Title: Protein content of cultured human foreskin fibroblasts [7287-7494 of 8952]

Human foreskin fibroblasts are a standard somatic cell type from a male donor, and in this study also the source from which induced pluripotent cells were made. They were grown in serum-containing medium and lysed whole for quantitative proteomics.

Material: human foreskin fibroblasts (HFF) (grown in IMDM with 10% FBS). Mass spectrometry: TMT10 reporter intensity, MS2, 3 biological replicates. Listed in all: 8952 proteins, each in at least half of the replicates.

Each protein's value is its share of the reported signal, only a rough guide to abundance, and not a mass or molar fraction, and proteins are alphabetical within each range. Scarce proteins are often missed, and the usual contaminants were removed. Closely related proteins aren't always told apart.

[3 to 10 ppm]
* ABHD2 – Monoacylglycerol lipase ABHD2 [P08910]
* ACTR3B – Actin-related protein 3B [Q9P1U1]
* ADCY6 – Adenylate cyclase type 6 [O43306]
* AGO4 – Protein argonaute-4 [Q9HCK5]
* ANKRD10 – Ankyrin repeat domain-containing protein 10 [Q9NXR5]
* ANKRD39 – Ankyrin repeat domain-containing protein 39 [Q53RE8]
* ANKRD46 – Ankyrin repeat domain-containing protein 46 [Q86W74]
* APLF – Aprataxin and PNK-like factor [Q8IW19]
* ARHGAP24 – Rho GTPase-activating protein 24 [Q8N264]
* ARHGAP28 – Rho GTPase-activating protein 28 [Q9P2N2]
* ARHGEF39 – Rho guanine nucleotide exchange factor 39 [Q8N4T4]
* ASB1 – Ankyrin repeat and SOCS box protein 1 [Q9Y576]
* BAK1 – Bcl-2 homologous antagonist/killer [Q16611]
* BNIP3L – BCL2/adenovirus E1B 19 kDa protein-interacting protein 3-like [O60238]
* BORCS8 – BLOC-1-related complex subunit 8 [Q96FH0]
* BRMS1 – Breast cancer metastasis-suppressor 1 [Q9HCU9]
* BSCL2 – Seipin [Q96G97]
* C4orf50 – Uncharacterized protein C4orf50 [Q6ZRC1]
* C5orf24 – UPF0461 protein C5orf24 [Q7Z6I8]
* CABLES1 – CDK5 and ABL1 enzyme substrate 1 [Q8TDN4]
* CACNG6 – Voltage-dependent calcium channel gamma-6 subunit [Q9BXT2]
* CADM4 – Cell adhesion molecule 4 [Q8NFZ8]
* CCDC9B – Coiled-coil domain-containing protein 9B [Q6ZUT6]
* CDAN1 – Codanin-1 [Q8IWY9]
* CDC42BPG – Serine/threonine-protein kinase MRCK gamma [Q6DT37]
* CDC42SE2 – CDC42 small effector protein 2 [Q9NRR3]
* CDC45 – Cell division control protein 45 homolog [O75419]
* CENATAC – Centrosomal AT-AC splicing factor [Q86UT8]
* CENPL – Centromere protein L [Q8N0S6]
* CENPM – Centromere protein M [Q9NSP4]
* CEP20 – Centrosomal protein 20 [Q96NB1]
* CEP68 – Centrosomal protein of 68 kDa [Q76N32]
* CEP72 – Centrosomal protein of 72 kDa [Q9P209]
* CIB1 – Calcium and integrin-binding protein 1 [Q99828]
* CLDND1 – Claudin domain-containing protein 1 [D6RAZ7]
* CLN3 – Battenin [Q13286]
* CMC4 – Cx9C motif-containing protein 4 [P56277]
* CMTR2 – Cap-specific mRNA (nucleoside-2'-O-)-methyltransferase 2 [Q8IYT2]
* COL7A1 – Collagen alpha-1(VII) chain [Q02388]
* COLEC12 – Collectin-12 [Q5KU26]
* COX6A1 – Cytochrome c oxidase subunit 6A1, mitochondrial [P12074]
* CTU2 – Cytoplasmic tRNA 2-thiolation protein 2 [Q2VPK5]
* CYP1B1 – Cytochrome P450 1B1 [Q16678]
* DCP2 – m7GpppN-mRNA hydrolase [Q8IU60]
* DDX60 – Probable ATP-dependent RNA helicase DDX60 [Q8IY21]
* DEPDC1B – DEP domain-containing protein 1B [Q8WUY9]
* DERPC – Decreased expression in renal and prostate cancer protein [P0CG12]
* DIRAS1 – GTP-binding protein Di-Ras1 [O95057]
* DIXDC1 – Dixin [Q155Q3]
* DLK1 – Protein delta homolog 1 [P80370]
* DMAC2 – Distal membrane-arm assembly complex protein 2 [Q9NW81]
* DMAC2L – ATP synthase subunit s, mitochondrial [Q99766]
* DOK1 – Docking protein 1 [Q99704]
* DZIP1 – Cilium assembly protein DZIP1 [Q86YF9]
* EFR3B – Protein EFR3 homolog B [Q9Y2G0]
* EIF2B4 – Translation initiation factor eIF2B subunit delta [Q9UI10]
* EPC1 – Enhancer of polycomb homolog 1 [Q9H2F5]
* EPS8L1 – Epidermal growth factor receptor kinase substrate 8-like protein 1 [Q8TE68]
* FAM110B – Protein FAM110B [Q8TC76]
* FAM124A – Protein FAM124A [Q86V42]
* FAM234A – Protein FAM234A [Q9H0X4]
* FANCA – Fanconi anemia group A protein [O15360]
* FANCB – Fanconi anemia group B protein [Q8NB91]
* FARP2 – FERM, ARHGEF and pleckstrin domain-containing protein 2 [O94887]
* FEZ1 – Fasciculation and elongation protein zeta-1 [Q99689]
* FIGNL1 – Fidgetin-like protein 1 [Q6PIW4]
* FKBP1B – Peptidyl-prolyl cis-trans isomerase FKBP1B [P68106]
* FZD6 – Frizzled-6 [O60353]
* GAS1 – Growth arrest-specific protein 1 [P54826]
* GAS2L1 – GAS2-like protein 1 [Q99501]
* GBA2 – Non-lysosomal glucosylceramidase [Q9HCG7]
* GCNT1 – Beta-1,3-galactosyl-O-glycosyl-glycoprotein beta-1,6-N-acetylglucosaminyltransferase [Q02742]
* GGNBP2 – Gametogenetin-binding protein 2 [Q9H3C7]
* GNPTG – N-acetylglucosamine-1-phosphotransferase subunit gamma [Q9UJJ9]
* GPRC5B – G-protein coupled receptor family C group 5 member B [Q9NZH0]
* GRAMD4 – GRAM domain-containing protein 4 [Q6IC98]
* HASPIN – Serine/threonine-protein kinase haspin [Q8TF76]
* HERC5 – E3 ISG15--protein ligase HERC5 [Q9UII4]
* HERPUD1 – Homocysteine-responsive endoplasmic reticulum-resident ubiquitin-like domain member 1 protein [Q15011]
* HS6ST2 – Heparan-sulfate 6-O-sulfotransferase 2 [Q96MM7]
* HYI – Putative hydroxypyruvate isomerase [Q5T013]
* ID3 – DNA-binding protein inhibitor ID-3 [Q02535]
* IFT70B/IFT70A – Intraflagellar transport protein 70B [Q8N4P2]
* IL1RAP – Interleukin-1 receptor accessory protein [Q9NPH3]
* INO80 – Chromatin-remodeling ATPase INO80 [Q9ULG1]
* IPMK – Inositol polyphosphate multikinase [Q8NFU5]
* IRAK1 – Interleukin-1 receptor-associated kinase 1 [P51617]
* IRF9 – Interferon regulatory factor 9 [Q00978]
* JRKL – Jerky protein homolog-like [Q9Y4A0]
* KCTD15 – BTB/POZ domain-containing protein KCTD15 [Q96SI1]
* KIAA1958 – Uncharacterized protein KIAA1958 [Q8N8K9]
* KLHL12 – Kelch-like protein 12 [Q53G59]
* KRIT1 – Krev interaction trapped protein 1 [O00522]
* LETMD1 – LETM1 domain-containing protein 1 [Q6P1Q0]
* LHX5/LHX1 – LIM/homeobox protein Lhx5 [Q9H2C1]
* LMO4 – LIM domain transcription factor LMO4 [P61968]
* MADD – MAP kinase-activating death domain protein [Q8WXG6]
* MAP3K11 – Mitogen-activated protein kinase kinase kinase 11 [Q16584]
* MAP9 – Microtubule-associated protein 9 [Q49MG5]
* MAPK1IP1L – MAPK-interacting and spindle-stabilizing protein-like [Q8NDC0]
* MAPKBP1 – Mitogen-activated protein kinase-binding protein 1 [O60336]
* MED11 – Mediator of RNA polymerase II transcription subunit 11 [Q9P086]
* MOSPD1 – Motile sperm domain-containing protein 1 [Q9UJG1]
* MRM2 – rRNA methyltransferase 2, mitochondrial [Q9UI43]
* MRNIP – MRN complex-interacting protein [Q6NTE8]
* MTCL3 – Microtubule cross-linking factor 3 [Q5TF21]
* MVB12B – Multivesicular body subunit 12B [Q9H7P6]
* NAA38 – N-alpha-acetyltransferase 38, NatC auxiliary subunit [Q9BRA0]
* NAF1 – H/ACA ribonucleoprotein complex non-core subunit NAF1 [Q96HR8]
* NDN – Necdin [Q99608]
* NEGR1 – Neuronal growth regulator 1 [Q7Z3B1]
* NFATC2IP – NFATC2-interacting protein [Q8NCF5]
* NFATC3 – Nuclear factor of activated T-cells, cytoplasmic 3 [Q12968]
* NINL – Ninein-like protein [Q9Y2I6]
* NUS1 – Dehydrodolichyl diphosphate synthase complex subunit NUS1 [Q96E22]
* OTULINL – Inactive ubiquitin thioesterase OTULINL [Q9NUU6]
* PABPC5 – Polyadenylate-binding protein 5 [Q96DU9]
* PARL – Presenilin-associated rhomboid-like protein, mitochondrial [Q9H300]
* PCIF1 – mRNA (2'-O-methyladenosine-N(6)-)-methyltransferase [Q9H4Z3]
* PCTP – Phosphatidylcholine transfer protein [Q9UKL6]
* PET100 – Protein PET100 homolog, mitochondrial [P0DJ07]
* PEX26 – Peroxisome assembly protein 26 [Q7Z412]
* PGAP4 – GPI-N-acetylgalactosamine transferase PGAP4 [Q9BRR3]
* PGGHG – Protein-glucosylgalactosylhydroxylysine glucosidase [Q32M88]
* PHKG2 – Phosphorylase b kinase gamma catalytic chain, liver/testis isoform [P15735]
* PHLDA1 – Pleckstrin homology-like domain family A member 1 [Q8WV24]
* PIGH – Phosphatidylinositol N-acetylglucosaminyltransferase subunit H [Q14442]
* PIGL – N-acetylglucosaminyl-phosphatidylinositol de-N-acetylase [Q9Y2B2]
* PIGW – Glucosaminyl-phosphatidylinositol-acyltransferase PIGW [Q7Z7B1]
* PLD2 – Phospholipase D2 [O14939]
* PLXNA2 – Plexin-A2 [O75051]
* POMGNT2 – Protein O-linked-mannose beta-1,4-N-acetylglucosaminyltransferase 2 [Q8NAT1]
* PPFIBP2 – Liprin-beta-2 [Q8ND30]
* PRDM2 – PR domain zinc finger protein 2 [Q13029]
* PRKCH – Protein kinase C eta type [P24723]
* PRRX2 – Paired mesoderm homeobox protein 2 [Q99811]
* PRUNE2 – Protein prune homolog 2 [Q8WUY3]
* RAB19 – Ras-related protein Rab-19 [A4D1S5]
* RASSF7 – Ras association domain-containing protein 7 [Q02833]
* RELB – Transcription factor RelB [Q01201]
* RELL1 – RELT-like protein 1 [Q8IUW5]
* RETREG3 – Reticulophagy regulator 3 [Q86VR2]
* RFX3 – Transcription factor RFX3 [P48380]
* RHOBTB3 – Rho-related BTB domain-containing protein 3 [O94955]
* RLIG1 – RNA ligase 1 [Q8N999]
* RNF115 – E3 ubiquitin-protein ligase RNF115 [Q9Y4L5]
* RNF141 – RING finger protein 141 [Q8WVD5]
* ROGDI – Protein rogdi homolog [Q9GZN7]
* RTN2 – Reticulon-2 [O75298]
* SAMD11 – Sterile alpha motif domain-containing protein 11 [Q96NU1]
* SAMD4A – Protein Smaug homolog 1 [Q9UPU9]
* SCARB1 – Scavenger receptor class B member 1 [Q8WTV0]
* SCHIP1/IQCJ-SCHIP1 – Schwannomin-interacting protein 1 [P0DPB3]
* SCUBE3 – Signal peptide, CUB and EGF-like domain-containing protein 3 [Q8IX30]
* SERF1A – Small EDRK-rich factor 1 [O75920]
* SERPINF1 – Pigment epithelium-derived factor [P36955]
* SFMBT1 – Scm-like with four MBT domains protein 1 [Q9UHJ3]
* SFT2D3 – Vesicle transport protein SFT2C [Q587I9]
* SLC16A7 – Monocarboxylate transporter 2 [O60669]
* SLC1A4 – Neutral amino acid transporter A [P43007]
* SLC37A4 – Glucose-6-phosphate exchanger SLC37A4 [O43826]
* SLC43A2 – Large neutral amino acids transporter small subunit 4 [Q8N370]
* SOX13 – Transcription factor SOX-13 [Q9UN79]
* SRSF8 – Serine/arginine-rich splicing factor 8 [Q9BRL6]
* SRXN1 – Sulfiredoxin-1 [Q9BYN0]
* STARD10 – START domain-containing protein 10 [Q9Y365]
* SULF2 – Extracellular sulfatase Sulf-2 [Q8IWU5]
* TADA2B – Transcriptional adapter 2-beta [Q86TJ2]
* TANC2 – Protein TANC2 [Q9HCD6]
* TAPT1 – Transmembrane anterior posterior transformation protein 1 homolog [Q6NXT6]
* TBC1D20 – TBC1 domain family member 20 [Q96BZ9]
* TBC1D8B – TBC1 domain family member 8B [Q0IIM8]
* TBX2 – T-box transcription factor TBX2 [Q13207]
* TCEAL7 – Transcription elongation factor A protein-like 7 [Q9BRU2]
* TET1 – Methylcytosine dioxygenase TET1 [Q8NFU7]
* TFAP2A – Transcription factor AP-2-alpha [P05549]
* THAP9 – DNA transposase THAP9 [Q9H5L6]
* TK2 – Thymidine kinase 2, mitochondrial [O00142]
* TMEM38B – Trimeric intracellular cation channel type B [Q9NVV0]
* TMEM63B – Mechanosensitive cation channel TMEM63B [Q5T3F8]
* TNFRSF12A – Tumor necrosis factor receptor superfamily member 12A [Q9NP84]
* TRANK1 – TPR and ankyrin repeat-containing protein 1 [O15050]
* TRMT44 – Probable tRNA (uracil-O(2)-)-methyltransferase [Q8IYL2]
* TRUB2 – Pseudouridylate synthase TRUB2, mitochondrial [O95900]
* TSPAN31 – Tetraspanin-31 [Q12999]
* TSPYL4 – Testis-specific Y-encoded-like protein 4 [Q9UJ04]
* TSTD1 – Thiosulfate:glutathione sulfurtransferase [Q8NFU3]
* TTC9C – Tetratricopeptide repeat protein 9C [Q8N5M4]
* TUSC2 – Tumor suppressor candidate 2 [O75896]
* UBE3B – Ubiquitin-protein ligase E3B [Q7Z3V4]
* UNC5B – Netrin receptor UNC5B [Q8IZJ1]
* USP40 – Ubiquitin carboxyl-terminal hydrolase 40 [Q9NVE5]
* WFIKKN1 – WAP, Kazal, immunoglobulin, Kunitz and NTR domain-containing protein 1 [Q96NZ8]
* WRAP73 – WD repeat-containing protein WRAP73 [Q9P2S5]
* XIRP2 – Xin actin-binding repeat-containing protein 2 [A4UGR9]
* ZBTB1 – Zinc finger and BTB domain-containing protein 1 [Q9Y2K1]
* ZBTB12 – Zinc finger and BTB domain-containing protein 12 [Q9Y330]
* ZBTB16 – Zinc finger and BTB domain-containing protein 16 [Q05516]
* ZFHX4 – Zinc finger homeobox protein 4 [Q86UP3]
* ZFP62 – Zinc finger protein 62 homolog [Q8NB50]
* ZFP64 – Zinc finger protein 64 [Q9NTW7]
* ZFYVE19 – Abscission/NoCut checkpoint regulator [Q96K21]
* ZMAT3 – Zinc finger matrin-type protein 3 [Q9HA38]
* ZNF354A – Zinc finger protein 354A [O60765]
* ZNF397 – Zinc finger protein 397 [Q8NF99]
* ZNF414 – Zinc finger protein 414 [Q96IQ9]
* ZNF775 – Zinc finger protein 775 [Q96BV0]
* ZSCAN21 – Zinc finger and SCAN domain-containing protein 21 [Q9Y5A6]